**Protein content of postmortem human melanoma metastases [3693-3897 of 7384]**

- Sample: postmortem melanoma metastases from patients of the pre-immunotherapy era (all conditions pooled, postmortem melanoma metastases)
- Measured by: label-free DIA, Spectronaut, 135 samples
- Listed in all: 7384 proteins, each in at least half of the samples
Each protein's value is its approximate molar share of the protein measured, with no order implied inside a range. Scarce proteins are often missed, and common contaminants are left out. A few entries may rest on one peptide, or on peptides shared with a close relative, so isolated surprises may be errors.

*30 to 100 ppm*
gene name,accession,description
AASS,Q9UDR5,"Alpha-aminoadipic semialdehyde synthase, mitochondrial"
ABAT,P80404,"4-aminobutyrate aminotransferase, mitochondrial"
ACOT2,P49753,"Acyl-coenzyme A thioesterase 2, mitochondrial"
ADH1A,P07327,Alcohol dehydrogenase 1A
ADI1,Q9BV57,Acireductone dioxygenase
AGPAT5,Q9NUQ2,1-acyl-sn-glycerol-3-phosphate acyltransferase epsilon
AKAP8L,Q9ULX6,A-kinase anchor protein 8-like
ALCAM,Q13740,CD166 antigen
ALDH3B1,P43353,Aldehyde dehydrogenase family 3 member B1
ALG2,Q9H553,"Alpha-1,3/1,6-mannosyltransferase ALG2"
ANKRD17,O75179,Ankyrin repeat domain-containing protein 17
ANO10,Q9NW15,Anoctamin-10
APOBEC3F,Q8IUX4,DNA dC->dU-editing enzyme APOBEC-3F
APOF,Q13790,Apolipoprotein F
ATG7,O95352,Ubiquitin-like modifier-activating enzyme ATG7
ATPAF2,Q8N5M1,ATP synthase mitochondrial F1 complex assembly factor 2
AURKB,Q96GD4,Aurora kinase B
BACH1,O14867,Transcription regulator protein BACH1
BECN1,Q14457,Beclin-1
BET1L,Q9NYM9,BET1-like protein
BICD1,Q96G01,Protein bicaudal D homolog 1
BTAF1,O14981,TATA-binding protein-associated factor 172
C8B,P07358,Complement component C8 beta chain
CAMP,P49913,Cathelicidin antimicrobial peptide
CAPS,Q13938,Calcyphosin
CCZ1B/CCZ1,P86790,Vacuolar fusion protein CCZ1 homolog B
CD109,Q6YHK3,CD109 antigen
CD14,P08571,Monocyte differentiation antigen CD14
CD209,Q9NNX6,CD209 antigen
CD276,Q5ZPR3,CD276 antigen
CD82,P27701,CD82 antigen
CDC42EP4,Q9H3Q1,Cdc42 effector protein 4
CDH13,P55290,Cadherin-13
CDK1,P06493,Cyclin-dependent kinase 1
CELF2,O95319,CUGBP Elav-like family member 2
CIAO3,Q9H6Q4,Cytosolic iron-sulfur assembly component 3
CISD3,P0C7P0,"CDGSH iron-sulfur domain-containing protein 3, mitochondrial"
CLCC1,Q96S66,Chloride channel CLIC-like protein 1
CLPTM1L,Q96KA5,Lipid scramblase CLPTM1L
COG1,Q8WTW3,Conserved oligomeric Golgi complex subunit 1
COMMD10,Q9Y6G5,COMM domain-containing protein 10
COMMD7,Q86VX2,COMM domain-containing protein 7
CPSF2,Q9P2I0,Cleavage and polyadenylation specificity factor subunit 2
CPSF3,Q9UKF6,Cleavage and polyadenylation specificity factor subunit 3
CSNK1D,P48730,Casein kinase I isoform delta
CUL4A,Q13619,Cullin-4A
DBR1,Q9UK59,Lariat debranching enzyme
DCAF8,Q5TAQ9,DDB1- and CUL4-associated factor 8
DCTD,P32321,Deoxycytidylate deaminase
DCUN1D1,Q96GG9,DCN1-like protein 1
DDRGK1,Q96HY6,DDRGK domain-containing protein 1
DDX42,Q86XP3,ATP-dependent RNA helicase DDX42
DERL2,Q9GZP9,Derlin-2
DERPC,P0CG12,Decreased expression in renal and prostate cancer protein
DHRS7B,Q6IAN0,Dehydrogenase/reductase SDR family member 7B
DOK2,O60496,Docking protein 2
DPY19L1,Q2PZI1,Protein C-mannosyl-transferase DPY19L1
DYSF,O75923,Dysferlin
EARS2,Q5JPH6,"Nondiscriminating glutamyl-tRNA synthetase EARS2, mitochondrial"
ECPAS,Q5VYK3,Proteasome adapter and scaffold protein ECM29
EIPR1,Q53HC9,EARP and GARP complex-interacting protein 1
EML3,Q32P44,Echinoderm microtubule-associated protein-like 3
EPB41L4B,Q9H329,Band 4.1-like protein 4B
EXOSC4,Q9NPD3,Exosome complex component RRP41
FAP,Q12884,Prolyl endopeptidase FAP
FCF1,Q9Y324,rRNA-processing protein FCF1 homolog
FHOD1,Q9Y613,FH1/FH2 domain-containing protein 1
FLAD1,Q8NFF5,FAD synthase
GDAP1,Q8TB36,Ganglioside-induced differentiation-associated protein 1
GIGYF2,Q6Y7W6,GRB10-interacting GYF protein 2
GLTP,Q9NZD2,Glycolipid transfer protein
GPHN,Q9NQX3,Gephyrin
GPR143,P51810,G-protein coupled receptor 143
GRIPAP1,Q4V328,GRIP1-associated protein 1
GTF2A1,P52655,Transcription initiation factor IIA subunit 1
HAUS6,Q7Z4H7,HAUS augmin-like complex subunit 6
HEATR6,Q6AI08,HEAT repeat-containing protein 6
HIGD1A,Q9Y241,"HIG1 domain family member 1A, mitochondrial"
HOGA1,Q86XE5,"4-hydroxy-2-oxoglutarate aldolase, mitochondrial"
HSPBP1,Q9NZL4,Hsp70-binding protein 1
HUWE1,Q7Z6Z7,E3 ubiquitin-protein ligase HUWE1
IBA57,Q5T440,"Iron-sulfur cluster assembly factor IBA57, mitochondrial"
IGHMBP2,P38935,DNA-binding protein SMUBP-2
IGHV3-49,A0A0A0MS15,Immunoglobulin heavy variable 3-49
IGKV1-39/IGKV1D-39,P01597,Immunoglobulin kappa variable 1-39
IK,Q13123,Protein Red
ILKAP,Q9H0C8,Integrin-linked kinase-associated serine/threonine phosphatase 2C
ITGB3,P05106,Integrin beta-3
JAM3,Q9BX67,Junctional adhesion molecule C
KDELR2,P33947,ER lumen protein-retaining receptor 2
KIF13B,Q9NQT8,Kinesin-like protein KIF13B
KIF3A,Q9Y496,Kinesin-like protein KIF3A
LAS1L,Q9Y4W2,Ribosomal biogenesis protein LAS1L
LHPP,Q9H008,Phospholysine phosphohistidine inorganic pyrophosphate phosphatase
LIMK2,P53671,LIM domain kinase 2
LSM14A,Q8ND56,Protein LSM14 homolog A
LSM5,Q9Y4Y9,U6 snRNA-associated Sm-like protein LSm5
LTF,P02788,Lactotransferrin
MAP2,P11137,Microtubule-associated protein 2
MAP2K3,P46734,Dual specificity mitogen-activated protein kinase kinase 3
MBTD1,Q05BQ5,MBT domain-containing protein 1
MET,P08581,Hepatocyte growth factor receptor
METTL3,Q86U44,N(6)-adenosine-methyltransferase catalytic subunit METTL3
MFAP5,Q13361,Microfibrillar-associated protein 5
MMAA,Q8IVH4,"Methylmalonic aciduria type A protein, mitochondrial"
MPP1,Q00013,55 kDa erythrocyte membrane protein
MPRIP,Q6WCQ1,Myosin phosphatase Rho-interacting protein
MRPL17,Q9NRX2,Large ribosomal subunit protein bL17m
MRPL27,Q9P0M9,Large ribosomal subunit protein bL27m
MRPL28,Q13084,Large ribosomal subunit protein bL28m
MRPL44,Q9H9J2,Large ribosomal subunit protein mL44
MRPL45,Q9BRJ2,Large ribosomal subunit protein mL45
MRPS12,O15235,Small ribosomal subunit protein uS12m
MRPS16,Q9Y3D3,Small ribosomal subunit protein bS16m
MSR1,P21757,Macrophage scavenger receptor types I and II
MYO9B,Q13459,Unconventional myosin-IXb
NAA10,P41227,N-alpha-acetyltransferase 10
NAV2,Q8IVL1,Neuron navigator 2
NCK2,O43639,Cytoplasmic protein NCK2
NECAP2,Q9NVZ3,Adaptin ear-binding coat-associated protein 2
NKRF,O15226,NF-kappa-B-repressing factor
NME7,Q9Y5B8,Nucleoside diphosphate kinase homolog 7
NT5C3A,Q9H0P0,Cytosolic 5'-nucleotidase 3A
NTMT1,Q9BV86,N-terminal Xaa-Pro-Lys N-methyltransferase 1
NUBP2,Q9Y5Y2,Cytosolic Fe-S cluster assembly factor NUBP2
NUP50,Q9UKX7,Nuclear pore complex protein Nup50
OGT,O15294,UDP-N-acetylglucosamine--peptide N-acetylglucosaminyltransferase 110 kDa subunit
OS9,Q13438,Protein OS-9
PACSIN3,Q9UKS6,Protein kinase C and casein kinase substrate in neurons protein 3
PAG1,Q9NWQ8,Phosphoprotein associated with glycosphingolipid-enriched microdomains 1
PCBD2,Q9H0N5,Pterin-4-alpha-carbinolamine dehydratase 2
PHLDB1,Q86UU1,Pleckstrin homology-like domain family B member 1
PKHD1L1,Q86WI1,Fibrocystin-L
PLAA,Q9Y263,Phospholipase A-2-activating protein
PLCB2,Q00722,"1-phosphatidylinositol 4,5-bisphosphate phosphodiesterase beta-2"
POFUT2,Q9Y2G5,GDP-fucose protein O-fucosyltransferase 2
POGZ,Q7Z3K3,Pogo transposable element with ZNF domain
POLDIP3,Q9BY77,Polymerase delta-interacting protein 3
POLR1A,O95602,DNA-directed RNA polymerase I subunit RPA1
POLRMT,O00411,"DNA-directed RNA polymerase, mitochondrial"
PPIG,Q13427,Peptidyl-prolyl cis-trans isomerase G
PPIL4,Q8WUA2,Peptidyl-prolyl cis-trans isomerase-like 4
PPP1R18,Q6NYC8,Phostensin
PPP1R9B,Q96SB3,Neurabin-2
PPP6R1,Q9UPN7,Serine/threonine-protein phosphatase 6 regulatory subunit 1
PRKCA,P17252,Protein kinase C alpha type
PSMG1,O95456,Proteasome assembly chaperone 1
PTER,Q96BW5,N-acetyltaurine hydrolase
PTPRE,P23469,Receptor-type tyrosine-protein phosphatase epsilon
PUS7,Q96PZ0,Pseudouridylate synthase 7 homolog
QSOX1,O00391,Sulfhydryl oxidase 1
QTRT2,Q9H974,Queuine tRNA-ribosyltransferase accessory subunit 2
RAB34,Q9BZG1,Ras-related protein Rab-34
RABGAP1,Q9Y3P9,Rab GTPase-activating protein 1
RABGAP1L,Q5R372,Rab GTPase-activating protein 1-like
RCL1,Q9Y2P8,RNA 3'-terminal phosphate cyclase-like protein
REEP4,Q9H6H4,Receptor expression-enhancing protein 4
RIF1,Q5UIP0,Telomere-associated protein RIF1
RIMOC1,A6NDU8,RAB7A-interacting MON1-CCZ1 complex subunit 1
RNASE2,P10153,Non-secretory ribonuclease
RNASE6,Q93091,Ribonuclease K6
RNF214,Q8ND24,RING finger protein 214
RPRD1A,Q96P16,Regulation of nuclear pre-mRNA domain-containing protein 1A
RRP1B,Q14684,Ribosomal RNA processing protein 1 homolog B
RTF1,Q92541,RNA polymerase-associated protein RTF1 homolog
SAP30BP,Q9UHR5,SAP30-binding protein
SCYL1,Q96KG9,N-terminal kinase-like protein
SDF2,Q99470,Stromal cell-derived factor 2
SERINC1,Q9NRX5,Serine incorporator 1
SIRT5,Q9NXA8,"NAD-dependent protein deacylase sirtuin-5, mitochondrial"
SLC27A1,Q6PCB7,Long-chain fatty acid transport protein 1
SLC27A5,Q9Y2P5,Long-chain fatty acid transport protein 5
SMAD4,Q13485,Mothers against decapentaplegic homolog 4
SMARCD1,Q96GM5,SWI/SNF-related matrix-associated actin-dependent regulator of chromatin subfamily D member 1
SMPD4,Q9NXE4,Sphingomyelin phosphodiesterase 4
SOX10,P56693,Transcription factor SOX-10
SPG21,Q9NZD8,Maspardin
STEAP4,Q687X5,Metalloreductase STEAP4
STRN3,Q13033,Striatin-3
SUGP2,Q8IX01,SURP and G-patch domain-containing protein 2
SUPV3L1,Q8IYB8,"ATP-dependent RNA helicase SUPV3L1, mitochondrial"
TCIRG1,Q13488,V-type proton ATPase 116 kDa subunit a 3
TIMP2,P16035,Metalloproteinase inhibitor 2
TMEM263,Q8WUH6,Transmembrane protein 263
TMEM68,Q96MH6,DGAT1/2-independent enzyme synthesizing storage lipids
TOR1AIP2,Q8NFQ8,Torsin-1A-interacting protein 2
TP53RK,Q96S44,EKC/KEOPS complex subunit TP53RK
TRNT1,Q96Q11,"CCA tRNA nucleotidyltransferase 1, mitochondrial"
TUSC3,Q13454,Dolichyl-diphosphooligosaccharide--protein glycosyltransferase subunit TUSC3
UBE2R2,Q712K3,Ubiquitin-conjugating enzyme E2 R2
UBQLN4,Q9NRR5,Ubiquilin-4
UBXN6,Q9BZV1,UBX domain-containing protein 6
UQCC2,Q9BRT2,Ubiquinol-cytochrome c reductase complex assembly factor 2
USP30,Q70CQ3,Ubiquitin carboxyl-terminal hydrolase 30
VASN,Q6EMK4,Vasorin
VPS13C,Q709C8,Intermembrane lipid transfer protein VPS13C
VPS45,Q9NRW7,Vacuolar protein sorting-associated protein 45
WASHC2C,Q9Y4E1,WASH complex subunit 2C
WDR81,Q562E7,WD repeat-containing protein 81
XPOT,O43592,Exportin-T
YIPF4,Q9BSR8,Protein YIPF4
YIPF6,Q96EC8,Protein YIPF6
ZC3H18,Q86VM9,Zinc finger CCCH domain-containing protein 18
ZNF428,Q96B54,Zinc finger protein 428
ZPR1,O75312,Zinc finger protein ZPR1